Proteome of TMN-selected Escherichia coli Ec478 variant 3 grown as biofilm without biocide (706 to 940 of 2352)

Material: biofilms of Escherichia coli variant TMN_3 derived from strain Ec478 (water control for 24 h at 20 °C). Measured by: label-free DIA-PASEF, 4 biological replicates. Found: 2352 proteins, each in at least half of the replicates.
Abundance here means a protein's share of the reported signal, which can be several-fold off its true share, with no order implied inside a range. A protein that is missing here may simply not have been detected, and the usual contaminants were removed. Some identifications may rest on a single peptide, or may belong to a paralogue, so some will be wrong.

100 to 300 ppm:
Adenosine deaminase (add) [P22333]; Glutamate-pyruvate aminotransferase AlaA (alaA) [P0A959]; Glutamate-pyruvate aminotransferase AlaC (alaC) [P77434]; Alanine racemase, biosynthetic (alr) [P0A6B4]; Class B acid phosphatase (aphA) [P0AE22]; Phytase AppA (appA) [P07102]; Argininosuccinate synthase (argG) [P0A6E4]; UDP-4-amino-4-deoxy-L-arabinose--oxoglutarate aminotransferase (arnB) [P77690]; 3-phosphoshikimate 1-carboxyvinyltransferase (aroA) [P0A6D3]; Succinylglutamate desuccinylase (astE) [P76215].
FMN-dependent NADH:quinone oxidoreductase (azoR) [P41407]; Beta-barrel assembly-enhancing protease (bepA) [P66948]; 6-phospho-beta-glucosidase BglA (bglA) [Q46829]; ATP-dependent dethiobiotin synthetase BioD 2 (bioD2) [P0A6E9]; HTH-type transcriptional repressor BluR (bluR) [P75989]; Corrinoid adenosyltransferase (btuR) [P0A9H5]; Carboxy-S-adenosyl-L-methionine synthase (cmoA) [P76290]; Phosphopantetheine adenylyltransferase (coaD) [P0A6I6]; Cytosine deaminase (codA) [P25524]; Magnesium transport protein CorA (corA) [P0ABI4].
Curli production assembly/transport component CsgG (csgG) [P0AEA2]; PF03932 family protein CutC (cutC) [P67826]; HTH-type transcriptional regulator CysB (cysB) [P0A9F3]; Siroheme synthase (cysG) [P0AEA8]; Sulfite reductase [NADPH] flavoprotein alpha-component (cysJ) [P38038]; 4-hydroxy-tetrahydrodipicolinate reductase (dapB) [P04036]; Succinyl-diaminopimelate desuccinylase (dapE) [P0AED7]; ATP-dependent RNA helicase DbpA (dbpA) [P21693]; D-cysteine desulfhydrase (dcyD) [P76316]; PEP-dependent dihydroxyacetone kinase, dihydroxyacetone-binding subunit DhaK (dhaK) [P76015].
Quinone-dependent D-lactate dehydrogenase (dld) [P06149]; Anaerobic dimethyl sulfoxide reductase chain B (dmsB) [P18776]; Beta sliding clamp (dnaN) [P0A988]; Diguanylate cyclase DosC (dosC) [P0AA89]; Thiol:disulfide interchange protein DsbG (dsbG) [P77202]; Protein ElaA (elaA) [P0AEH3]; GTPase Era (era) [P06616]; Probable L,D-transpeptidase ErfK/SrfK (erfK) [P39176]; Bacterial microcompartment shell protein EutL (eutL) [P76541]; HTH-type transcriptional repressor FabR (fabR) [P0ACU5].
3-hydroxyacyl-[acyl-carrier-protein] dehydratase FabZ (fabZ) [P0A6Q6]; Fatty acid oxidation complex subunit alpha (fadB) [P21177]; Long-chain-fatty-acid--CoA ligase (fadD) [P69451]; Acyl-coenzyme A dehydrogenase (fadE) [Q47146]; 2Fe-2S ferredoxin (fdx) [P0A9R4]; Catecholate siderophore receptor Fiu (fiu) [P75780]; Methionyl-tRNA formyltransferase (fmt) [P23882]; Fumarate and nitrate reduction regulatory protein (fnr) [P0A9E5]; Dihydrofolate synthase/folylpolyglutamate synthase (folC) [P08192]; GTP cyclohydrolase 1 (folE) [P0A6T5].
Dihydromonapterin reductase (folM) [P0AFS3]; Cell division protein FtsA (ftsA) [P0ABH0]; Signal recognition particle receptor FtsY (ftsY) [P10121]; Fumarate hydratase class II (fumC) [P05042]; Succinate-semialdehyde dehydrogenase [NADP(+)] GabD (gabD) [P25526]; NADP-specific glutamate dehydrogenase (gdhA) [P00370]; Glyoxylate/hydroxypyruvate reductase B (ghrB) [P37666]; 1,4-alpha-glucan branching enzyme GlgB (glgB) [P07762]; Glucokinase (glk) [P0A6V8]; Nitrogen regulatory protein GlnK (glnK) [P0AC55].
Anaerobic glycerol-3-phosphate dehydrogenase subunit A (glpA) [P0A9C0]; Glycerophosphodiester phosphodiesterase, periplasmic (glpQ) [P09394]; Glutamate synthase [NADPH] large chain (gltB) [P09831]; Glutamate/aspartate import ATP-binding protein GltL (gltL) [P0AAG3]; Guanylate kinase (gmk) [P60546]; Glutamate--cysteine ligase (gshA) [P0A6W9]; Glutathione-binding protein GsiB (gsiB) [P75797]; 7alpha-hydroxysteroid dehydrogenase (hdhA) [P0AET8]; Protein HemY (hemY) [P0ACB7]; 1-(5-phosphoribosyl)-5-[(5-phosphoribosylamino)methylideneamino] imidazole-4-carboxamide isomerase (hisA) [P10371].
Histidinol-phosphate aminotransferase (hisC) [P06986]; Histidinol dehydrogenase (hisD) [P06988]; Histidine-binding periplasmic protein (hisJ) [P0AEU0]; Ribosome hibernation promoting factor (hpf) [P0AFX0]; Protease HtpX (htpX) [P23894]; Hydrogenase-2 large chain (hybC) [P0ACE0]; Formate hydrogenlyase subunit 5 (hycE) [P16431]; Hydrogenase maturation factor HypB (hypB) [P0AAN3]; Acid stress protein IbaG (ibaG) [P0A9W6]; Branched-chain-amino-acid aminotransferase (ilvE) [P0AB80].
Translation initiation factor IF-1 (infA) [P69222]; HTH-type transcriptional regulator IscR (iscR) [P0AGK8]; Catalase-peroxidase (katG) [P13029]; 3-isopropylmalate dehydratase small subunit (leuD) [P30126]; DNA ligase (ligA) [P15042]; Lipoprotein-releasing system ATP-binding protein LolD (lolD) [P75957]; UDP-3-O-(3-hydroxymyristoyl)glucosamine N-acyltransferase (lpxD) [P21645]; Low specificity L-threonine aldolase (ltaE) [P75823]; Maltose operon periplasmic protein (malM) [P03841]; Maltodextrin phosphorylase (malP) [P00490].
PTS system mannose-specific EIIC component (manY) [P69801]; Glucans biosynthesis protein D (mdoD) [P40120]; 5-methyltetrahydropteroyltriglutamate--homocysteine methyltransferase (metE) [P25665]; D-methionine-binding lipoprotein MetQ (metQ) [P28635]; tRNA-2-methylthio-N(6)-dimethylallyladenosine synthase (miaB) [P0AEI1]; Cell division topological specificity factor (minE) [P0A734]; Protein MioC (mioC) [P03817]; tRNA-specific 2-thiouridylase MnmA (mnmA) [P25745]; tRNA modification GTPase MnmE (mnmE) [P25522]; tRNA uridine 5-carboxymethylaminomethyl modification enzyme MnmG (mnmG) [P0A6U3].
Molybdate-binding protein ModA (modA) [P37329]; DNA-binding transcriptional dual regulator ModE (modE) [P0A9G8]; Molybdopterin molybdenumtransferase (moeA) [P12281]; Molybdopterin-synthase adenylyltransferase (moeB) [P12282]; UDP-N-acetylmuramate--L-alanyl-gamma-D-glutamyl-meso-2,6-diaminoheptandioate ligase (mpl) [P37773]; Penicillin-binding protein 1B (mrcB) [P02919]; Peptide methionine sulfoxide reductase MsrB (msrB) [P0A746]; Beta-hexosaminidase (nagZ) [P75949]; N-acetylneuraminate anomerase NanQ (nanQ) [P45424]; Respiratory nitrate reductase 1 alpha chain (narG) [P09152].
Type II NADH:quinone oxidoreductase (ndh) [P00393]; Murein hydrolase activator NlpD (nlpD) [P0ADA3]; Lipoprotein NlpI (nlpI) [P0AFB1]; Phosphatase NudJ (nudJ) [P0AEI6]; NADH-quinone oxidoreductase subunit A (nuoA) [P0AFC3]; NADH-quinone oxidoreductase subunit B (nuoB) [P0AFC7]; NADH-quinone oxidoreductase subunit E (nuoE) [P0AFD1]; Oligoribonuclease (orn) [P0A784]; Trehalose-6-phosphate synthase (otsA) [P31677]; Pantothenate synthetase (panC) [P31663].
Pyridoxal kinase PdxY (pdxY) [P77150]; Xaa-Pro aminopeptidase (pepP) [P15034]; Bifunctional chorismate mutase/prephenate dehydratase (pheA) [P0A9J8]; Glycerol-3-phosphate acyltransferase (plsB) [P0A7A7]; 1-acyl-sn-glycerol-3-phosphate acyltransferase (plsC) [P26647]; NAD(P) transhydrogenase subunit alpha (pntA) [P07001]; NAD(P) transhydrogenase subunit beta (pntB) [P0AB67]; Polyphosphate kinase (ppk) [P0A7B1]; Phosphoenolpyruvate synthase regulatory protein (ppsR) [P0A8A4]; Intermembrane transport protein PqiB (pqiB) [P43671].
NAD-dependent dihydropyrimidine dehydrogenase subunit PreT (preT) [P76440]; Gamma-glutamyl phosphate reductase (proA) [P07004]; Glutamate 5-kinase (proB) [P0A7B5]; Pyrroline-5-carboxylate reductase (proC) [P0A9L8]; CDP-diacylglycerol--serine O-phosphatidyltransferase PssA (pssA) [P23830]; 7-carboxy-7-deazaguanine synthase (queE) [P64554]; RNA polymerase-associated protein RapA (rapA) [P60240]; GTP pyrophosphokinase (relA) [P0AG20]; ATP-dependent RNA helicase RhlE (rhlE) [P25888]; Riboflavin biosynthesis protein RibD (ribD) [P25539].
Bifunctional riboflavin kinase/FMN adenylyltransferase (ribF) [P0AG40]; Ribosome maturation factor RimM (rimM) [P0A7X6]; Ribosomal RNA large subunit methyltransferase E (rlmE) [P0C0R7]; Ribosomal RNA large subunit methyltransferase G (rlmG) [P42596]; Ribosomal RNA large subunit methyltransferase H (rlmH) [P0A8I8]; Ribosomal RNA large subunit methyltransferase J (rlmJ) [P37634]; Ribosomal RNA large subunit methyltransferase K/L (rlmL) [P75864]; Ribonuclease D (rnd) [P09155]; Truncated inactive ribonuclease PH (rph) [P0CG19]; Large ribosomal subunit protein uL29 (rpmC) [P0A7M6].
DNA-directed RNA polymerase subunit omega (rpoZ) [P0A800]; Small ribosomal subunit biogenesis GTPase RsgA (rsgA) [P39286]; Ribosomal RNA small subunit methyltransferase H (rsmH) [P60390]; Ribosomal small subunit pseudouridine synthase A (rsuA) [P0AA43]; Selenide, water dikinase (selD) [P16456]; Phosphoserine phosphatase (serB) [P0AGB0]; SsrA-binding protein (smpB) [P0A832]; N-methyl-L-tryptophan oxidase (solA) [P40874]; Stringent starvation protein B (sspB) [P0AFZ3]; DNA-3-methyladenine glycosylase 1 (tag) [P05100].
Putative reactive intermediate deaminase TdcF (tdcF) [P0AGL2]; Queuine tRNA-ribosyltransferase (tgt) [P0A847]; Bifunctional aspartokinase/homoserine dehydrogenase 1 (thrA) [P00561]; Threonine synthase (thrC) [P00934]; Outer membrane protein TolC (tolC) [P02930]; Tol-Pal system protein TolQ (tolQ) [P0ABU9]; Tol-Pal system protein TolR (tolR) [P0ABV6]; Periplasmic trehalase (treA) [P13482]; tRNA (cytidine/uridine-2'-O-)-methyltransferase TrmJ (trmJ) [P0AE01]; tRNA pseudouridine synthase B (truB) [P60340].
Nucleoside-specific channel-forming protein Tsx (tsx) [P0A927]; Ubiquinone/menaquinone biosynthesis C-methyltransferase UbiE (ubiE) [P0A887]; Oxidoreductase UcpA (ucpA) [P37440]; Uridine kinase (udk) [P0A8F4]; sn-glycerol-3-phosphate-binding periplasmic protein UgpB (ugpB) [P0AG80]; UvrABC system protein A (uvrA) [P0A698]; Response regulator UvrY (uvrY) [P0AED5]; Altronate oxidoreductase (uxaB) [P0A6L7]; Mannonate dehydratase (uxuA) [P24215]; D-mannonate oxidoreductase (uxuB) [P39160].
UDP-N-acetyl-D-mannosaminuronic acid transferase (wecG) [P27836]; ECA polysaccharide chain length modulation protein (wzzE) [P0AG00]; Exodeoxyribonuclease III (xthA) [P09030]; DNA-binding and peroxide stress resistance protein YaaA (yaaA) [P0A8I3]; UPF0231 protein YacL (yacL) [P0A8E5]; Putative RNA-binding protein YbcJ (ybcJ) [P0AAS7]; UPF0194 membrane protein YbhG (ybhG) [P75777]; Probable L,D-transpeptidase YbiS (ybiS) [P0AAX8]; Uncharacterized protein YbiU (ybiU) [P75791]; Uncharacterized lipoprotein YbjP (ybjP) [P75818].
UPF0502 protein YceH (yceH) [P29217]; Putative oxidoreductase YceM (yceM) [P75931]; Uncharacterized metal-dependent hydrolase YcfH (ycfH) [P0AFQ7]; Probable pyruvate-flavodoxin oxidoreductase (ydbK) [P52647]; 2-oxoadipate dioxygenase/decarboxylase (ydcJ) [P76097]; Uncharacterized protein YdcY (ydcY) [P64455]; Methylglyoxal reductase YeaE (yeaE) [P76234]; Uncharacterized protein YebV (yebV) [P64503]; UPF0304 protein YfbU (yfbU) [P0A8W8]; Disulfide-bond oxidoreductase YfcG (yfcG) [P77526].
Uncharacterized protein YfcL (yfcL) [P64540]; Uncharacterized protein YfeY (yfeY) [P76537]; Alpha-2-macroglobulin (yfhM) [P76578]; Putative lipoprotein YfiB (yfiB) [P07021]; Purine nucleoside phosphorylase YfiH (yfiH) [P33644]; Uncharacterized lipoprotein YgdR (ygdR) [P65294]; Uncharacterized protein YgeY (ygeY) [P65807]; UPF0149 protein YgfB (ygfB) [P0A8C4]; tRNA-modifying protein YgfZ (ygfZ) [P0ADE8]; Uncharacterized protein YggL (yggL) [P38521].
Inorganic triphosphatase (ygiF) [P30871]; Uncharacterized protein YgiM (ygiM) [P0ADT8]; Uncharacterized N-acetyltransferase YhbS (yhbS) [P63417]; Luciferase-like monooxygenase (yhbW) [P0ADV5]; Uncharacterized protein YhcO (yhcO) [P64616]; Uncharacterized protein YheO (yheO) [P64624]; Protein YhfA (yhfA) [P0ADX1]; Quercetin 2,3-dioxygenase (yhhW) [P46852]; Protein YhjJ (yhjJ) [P37648]; Probable alcohol dehydrogenase (yiaY) [P37686].
Uncharacterized protein YibN (yibN) [P0AG27]; Membrane protein insertase YidC (yidC) [P25714]; Uncharacterized protein YidR (yidR) [P31455]; Uncharacterized HTH-type transcriptional regulator YieP (yieP) [P31475]; Uncharacterized protein YjaG (yjaG) [P32680]; Inner membrane protein YjcH (yjcH) [P0AF54]; HTH-type transcriptional regulator YjdC (yjdC) [P0ACU7]; Uncharacterized protein YjdJ (yjdJ) [P39274]; Uncharacterized protein YjgR (yjgR) [P39342]; Zinc chaperone YjiA (yjiA) [P24203].
O-acetyl-ADP-ribose deacetylase (ymdB) [P0A8D6]; Protein YobA (yobA) [P0AA57]; Uncharacterized protein YqjK (yqjK) [Q47710]; Cell division protein YtfB (ytfB) [P39310]; High-affinity zinc uptake system protein ZnuA (znuA) [P39172].